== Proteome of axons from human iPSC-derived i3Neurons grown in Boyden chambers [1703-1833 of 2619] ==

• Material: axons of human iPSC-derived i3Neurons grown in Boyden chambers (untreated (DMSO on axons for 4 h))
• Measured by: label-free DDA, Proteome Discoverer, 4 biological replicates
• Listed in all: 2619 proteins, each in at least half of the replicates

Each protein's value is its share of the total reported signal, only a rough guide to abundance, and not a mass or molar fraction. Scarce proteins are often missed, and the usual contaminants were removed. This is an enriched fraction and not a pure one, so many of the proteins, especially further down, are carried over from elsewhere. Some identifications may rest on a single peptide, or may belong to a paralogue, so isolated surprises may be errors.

1703. UGDH UDP-glucose 6-dehydrogenase | 17 ppm
1704. SUSD2 Sushi domain-containing protein 2 | 17 ppm, known location: cell membrane
1705. PEA15 Astrocytic phosphoprotein PEA-15 | 17 ppm, known location: cytoplasm
1706. RPL12 Large ribosomal subunit protein uL11 | 17 ppm, known location: cytoplasm
1707. IVD Isovaleryl-CoA dehydrogenase, mitochondrial | 17 ppm, known location: mitochondrion
1708. RPS27 Small ribosomal subunit protein eS27 | 17 ppm, known location: cytoplasm and nucleus
1709. ARMC6 Armadillo repeat-containing protein 6 | 17 ppm
1710. AKR1C2 Aldo-keto reductase family 1 member C2 | 17 ppm, known location: cytoplasm and cytosol
1711. MARK1 Serine/threonine-protein kinase MARK1 | 17 ppm, known location: cell membrane and cytoplasm
1712. RPL34 Large ribosomal subunit protein eL34 | 17 ppm, known location: cytoplasm and cytosol
1713. NAXD ATP-dependent (S)-NAD(P)H-hydrate dehydratase | 17 ppm, known location: mitochondrion
1714. RPL28 Large ribosomal subunit protein eL28 | 17 ppm, known location: cytoplasm
1715. RETREG3 Reticulophagy regulator 3 | 17 ppm, known location: endoplasmic reticulum
1716. SH3BGRL2 SH3 domain-binding glutamic acid-rich-like protein 2 | 16 ppm, known location: nucleus
1717. ARHGEF2 Rho guanine nucleotide exchange factor 2 | 16 ppm, known location: cytoplasm and cytoskeleton
1718. GHITM Growth hormone-inducible transmembrane protein | 16 ppm, known location: mitochondrion
1719. USP15 Ubiquitin carboxyl-terminal hydrolase 15 | 16 ppm, known location: cytoplasm and nucleus
1720. TWF1 Twinfilin-1 | 16 ppm, known location: cytoplasm and cytoskeleton
1721. GET4 Golgi to ER traffic protein 4 homolog | 16 ppm, known location: cytoplasm and cytosol
1722. BRSK1 Serine/threonine-protein kinase BRSK1 | 16 ppm, known location: cytoplasm and nucleus
1723. EIF4A3 Eukaryotic initiation factor 4A-III | 16 ppm, known location: nucleus and cytoplasm
1724. TOMM20 Mitochondrial import receptor subunit TOM20 homolog | 16 ppm, known location: mitochondrion
1725. ADSS2 Adenylosuccinate synthetase isozyme 2 | 16 ppm, known location: cytoplasm and mitochondrion
1726. LRP8 Low-density lipoprotein receptor-related protein 8 | 16 ppm, known location: cell membrane and secreted
1727. VPS45 Vacuolar protein sorting-associated protein 45 | 16 ppm, known location: Golgi and endosome membrane
1728. LIN28A Protein lin-28 homolog A | 16 ppm, known location: cytoplasm and rough endoplasmic reticulum
1729. UBE4B Ubiquitin conjugation factor E4 B | 16 ppm, known location: cytoplasm and nucleus
1730. RPL17 Large ribosomal subunit protein uL22 | 16 ppm, known location: cytoplasm
1731. GATD1 Glutamine amidotransferase-like class 1 domain-containing protein 1 | 16 ppm, known location: secreted and early endosome
1732. KGD4 Alpha-ketoglutarate dehydrogenase component 4 | 16 ppm, known location: mitochondrion
1733. TOM1L2 TOM1-like protein 2 | 16 ppm
1734. RAPH1 Ras-associated and pleckstrin homology domains-containing protein 1 | 16 ppm, known location: cell membrane and cell projection
1735. PIP4K2A Phosphatidylinositol 5-phosphate 4-kinase type-2 alpha | 16 ppm, known location: cell membrane and nucleus
1736. OSTF1 Osteoclast-stimulating factor 1 | 16 ppm, known location: cytoplasm
1737. RPS12 Small ribosomal subunit protein eS12 | 16 ppm, known location: cytoplasm and nucleus
1738. VPS41 Vacuolar protein sorting-associated protein 41 homolog | 16 ppm, known location: endosome membrane and late endosome membrane
1739. PPP6C Serine/threonine-protein phosphatase 6 catalytic subunit | 16 ppm, known location: mitochondrion and cytoplasm
1740. DAB2IP Disabled homolog 2-interacting protein | 15 ppm, known location: cytoplasm and cell membrane
1741. NTM Neurotrimin | 15 ppm, known location: cell membrane
1742. C11orf54 Ester hydrolase C11orf54 | 15 ppm, known location: nucleus and cytoplasm
1743. MMAB Corrinoid adenosyltransferase MMAB | 15 ppm, known location: mitochondrion
1744. TUBG1 Tubulin gamma-1 chain | 15 ppm, known location: cytoplasm and cytoskeleton
1745. DBT Lipoamide acyltransferase component of branched-chain alpha-keto acid dehydrogenase complex, mitochondrial | 15 ppm, known location: mitochondrion
1746. VPS51 Vacuolar protein sorting-associated protein 51 homolog | 15 ppm, known location: Golgi and recycling endosome
1747. CRYZL1 Quinone oxidoreductase-like protein 1 | 15 ppm, known location: early endosome
1748. BCL2L1 Bcl-2-like protein 1 | 15 ppm, known location: mitochondrion and cytoplasmic vesicle
1749. EPHA2 Ephrin type-A receptor 2 | 15 ppm, known location: cell membrane and cell projection
1750. PKN1 Serine/threonine-protein kinase N1 | 15 ppm, known location: cytoplasm and nucleus
1751. DUSP3 Dual specificity protein phosphatase 3 | 15 ppm, known location: nucleus and cytoplasm
1752. SARS2 Serine--tRNA ligase, mitochondrial | 15 ppm, known location: mitochondrion
1753. ARIH1 E3 ubiquitin-protein ligase ARIH1 | 15 ppm, known location: cytoplasm and nucleus
1754. EIF3J Eukaryotic translation initiation factor 3 subunit J | 15 ppm, known location: cytoplasm
1755. ERG28 Ergosterol biosynthetic protein 28 homolog | 15 ppm, known location: endoplasmic reticulum
1756. SORD Sorbitol dehydrogenase | 15 ppm, known location: mitochondrion and cell projection
1757. SUPT16H FACT complex subunit SPT16 | 15 ppm, known location: nucleus and chromosome
1758. RAB3B Ras-related protein Rab-3B | 15 ppm, known location: cell membrane and Golgi
1759. HNRNPDL Heterogeneous nuclear ribonucleoprotein D-like | 15 ppm, known location: nucleus and cytoplasm
1760. XPO5 Exportin-5 | 15 ppm, known location: nucleus and cytoplasm
1761. STXBP5 Syntaxin-binding protein 5 | 15 ppm, known location: cytoplasm and cell membrane
1762. TDRKH Tudor and KH domain-containing protein | 15 ppm, known location: cytoplasm and mitochondrion
1763. TNKS1BP1 182 kDa tankyrase-1-binding protein | 15 ppm, known location: nucleus and cytoplasm
1764. DERA Deoxyribose-phosphate aldolase | 15 ppm, known location: cytoplasm and cytoplasmic granule
1765. ENDOD1 Endonuclease domain-containing 1 protein | 15 ppm, known location: secreted
1766. NDRG2 Protein NDRG2 | 15 ppm, known location: cytoplasm and perinuclear region
1767. RABL6 Rab-like protein 6 | 15 ppm, known location: cytoplasm and nucleus
1768. MRPL37 Large ribosomal subunit protein mL37 | 15 ppm, known location: mitochondrion
1769. STRN Striatin | 15 ppm, known location: cytoplasm and membrane
1770. PPP6R3 Serine/threonine-protein phosphatase 6 regulatory subunit 3 | 15 ppm, known location: cytoplasm and nucleus
1771. OGT UDP-N-acetylglucosamine--peptide N-acetylglucosaminyltransferase 110 kDa subunit | 15 ppm, known location: nucleus and cytoplasm
1772. TSNAX Translin-associated protein X | 15 ppm, known location: cytoplasm and perinuclear region
1773. SMARCC2 SWI/SNF complex subunit SMARCC2 | 15 ppm, known location: nucleus
1774. RAP1GAP2 Rap1 GTPase-activating protein 2 | 15 ppm, known location: cytoplasm and perinuclear region
1775. STRN3 Striatin-3 | 15 ppm, known location: cytoplasm and membrane
1776. STUB1 E3 ubiquitin-protein ligase CHIP | 15 ppm, known location: cytoplasm and nucleus
1777. FMN2 Formin-2 | 15 ppm, known location: cytoplasm and cytoskeleton
1778. COX17 Cytochrome c oxidase copper chaperone | 14 ppm, known location: mitochondrion and cytoplasm
1779. CCDC51 Mitochondrial potassium channel | 14 ppm, known location: mitochondrion
1780. BRCC3 Lys-63-specific deubiquitinase BRCC36 | 14 ppm, known location: nucleus and cytoplasm
1781. RRAGC Ras-related GTP-binding protein C | 14 ppm, known location: cytoplasm and nucleus
1782. SMAD2 Mothers against decapentaplegic homolog 2 | 14 ppm, known location: cytoplasm and nucleus
1783. DENR Density-regulated protein | 14 ppm, known location: cytoplasm
1784. EPN1 Epsin-1 | 14 ppm, known location: cytoplasm and cell membrane
1785. IQSEC1 IQ motif and SEC7 domain-containing protein 1 | 14 ppm, known location: cytoplasm and nucleus
1786. RAD50 DNA repair protein RAD50 | 14 ppm, known location: nucleus and chromosome
1787. KATNB1 Katanin p80 WD40 repeat-containing subunit B1 | 14 ppm, known location: cytoplasm and cytoskeleton
1788. GMIP GEM-interacting protein | 14 ppm
1789. THOP1 Thimet oligopeptidase | 14 ppm, known location: cytoplasm
1790. G3BP2 Ras GTPase-activating protein-binding protein 2 | 14 ppm, known location: cytoplasm and stress granule
1791. DCLK2 Serine/threonine-protein kinase DCLK2 | 14 ppm, known location: cytoplasm and cytoskeleton
1792. ATP5ME ATP synthase F(0) complex subunit e, mitochondrial | 14 ppm, known location: mitochondrion
1793. EI24 Etoposide-induced protein 2.4 homolog | 14 ppm, known location: nucleus and cytoplasm
1794. RHOC Rho-related GTP-binding protein RhoC | 14 ppm, known location: cell membrane and cleavage furrow
1795. PRPF8 Pre-mRNA-processing-splicing factor 8 | 14 ppm, known location: nucleus
1796. SPCS1 Signal peptidase complex subunit 1 | 14 ppm, known location: endoplasmic reticulum
1797. PABPC4 Polyadenylate-binding protein 4 | 14 ppm, known location: cytoplasm
1798. SMARCAD1 SWI/SNF-related matrix-associated actin-dependent regulator of chromatin subfamily A containing DEAD/H box 1 | 14 ppm, known location: nucleus and chromosome
1799. PTPRT Receptor-type tyrosine-protein phosphatase T | 14 ppm, known location: membrane
1800. PANX1 Pannexin-1 | 14 ppm, known location: cell membrane and endoplasmic reticulum
1801. SF3B1 Splicing factor 3B subunit 1 | 14 ppm, known location: nucleus
1802. DOCK3 Dedicator of cytokinesis protein 3 | 14 ppm, known location: cytoplasm
1803. RBX1 E3 ubiquitin-protein ligase RBX1 | 14 ppm, known location: cytoplasm and nucleus
1804. NAGLU Alpha-N-acetylglucosaminidase | 14 ppm, known location: lysosome
1805. CHMP7 Charged multivesicular body protein 7 | 14 ppm, known location: cytoplasm and nucleus
1806. CDK9 Cyclin-dependent kinase 9 | 14 ppm, known location: nucleus and cytoplasm
1807. SELENOI Ethanolaminephosphotransferase 1 | 14 ppm, known location: endoplasmic reticulum
1808. HDHD5 Haloacid dehalogenase-like hydrolase domain-containing 5 | 14 ppm
1809. ROBO2 Roundabout homolog 2 | 14 ppm, known location: membrane
1810. RAB9B Ras-related protein Rab-9B | 14 ppm, known location: cell membrane and cytoplasmic vesicle
1811. DCAKD Dephospho-CoA kinase domain-containing protein | 14 ppm
1812. RPL10 Large ribosomal subunit protein uL16 | 14 ppm, known location: cytoplasm
1813. VKORC1L1 Vitamin K epoxide reductase complex subunit 1-like protein 1 | 14 ppm, known location: endoplasmic reticulum
1814. RMDN1 Regulator of microtubule dynamics protein 1 | 14 ppm, known location: cytoplasm and cytoskeleton
1815. CTSB Cathepsin B | 14 ppm, known location: lysosome and melanosome
1816. NOP58 Nucleolar protein 58 | 14 ppm, known location: nucleus and nucleolus
1817. RPS10 Small ribosomal subunit protein eS10 | 14 ppm, known location: cytoplasm and nucleus
1818. GLB1 Beta-galactosidase | 14 ppm, known location: lysosome and cytoplasm
1819. PTBP2 Polypyrimidine tract-binding protein 2 | 13 ppm, known location: nucleus
1820. LIN7A Protein lin-7 homolog A | 13 ppm, known location: cell membrane and basolateral cell membrane
1821. MBLAC2 Acyl-coenzyme A thioesterase MBLAC2 | 13 ppm, known location: endoplasmic reticulum and cell membrane
1822. VAV3 Guanine nucleotide exchange factor VAV3 | 13 ppm
1823. ACTBL2 Beta-actin-like protein 2 | 13 ppm, known location: cytoplasm and cytoskeleton
1824. ENO3 Beta-enolase | 13 ppm, known location: cytoplasm
1825. RPS11 Small ribosomal subunit protein uS17 | 13 ppm, known location: cytoplasm and nucleus
1826. TTC5 Tetratricopeptide repeat protein 5 | 13 ppm, known location: nucleus and cytoplasm
1827. HERC4 Probable E3 ubiquitin-protein ligase HERC4 | 13 ppm, known location: cytoplasm and cytosol
1828. SRPRA Signal recognition particle receptor subunit alpha | 13 ppm, known location: endoplasmic reticulum
1829. RPL19 Large ribosomal subunit protein eL19 | 13 ppm, known location: cytoplasm
1830. GMPS GMP synthase [glutamine-hydrolyzing] | 13 ppm, known location: cytoplasm and cytosol
1831. HID1 Protein HID1 | 13 ppm, known location: cytoplasm and Golgi
1832. TARS3 Threonine--tRNA ligase 2, cytoplasmic | 13 ppm, known location: cytoplasm and nucleus
1833. GPRIN3 G protein-regulated inducer of neurite outgrowth 3 | 13 ppm